**Bacillus subtilis iscS2 Putative cysteine desulfurase IscS 2**

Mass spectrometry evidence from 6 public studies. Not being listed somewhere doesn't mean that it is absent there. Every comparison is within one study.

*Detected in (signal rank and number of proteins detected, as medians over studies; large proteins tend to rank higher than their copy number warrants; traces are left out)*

* spores and germinating cells: rank 860 of 1500 (1 study)
* cultured cells: rank 1000 of 1700 (3 studies, 300 to 1200)
* pellicle biofilm: rank 1500 of 2500 (1 study)

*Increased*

* Bacillus subtilis cultures grown in LB medium at 37 °C; 15 min at 54 °C vs before heat shock, wild type: quantified only in WT 15 min (n=3)
* Bacillus subtilis cultures grown in LB medium at 37 °C; 30 min at 54 °C vs before heat shock, wild type: quantified only in WT 30 min (n=3)
* Bacillus subtilis cultures grown in LB medium at 37 °C; 60 min at 54 °C vs before heat shock, wild type: quantified only in WT 60 min (n=3)
* Bacillus subtilis cultures grown in LB medium at 37 °C; ymcA deletion vs wild type, before heat shock: quantified only in ymcA 0 min (n=3)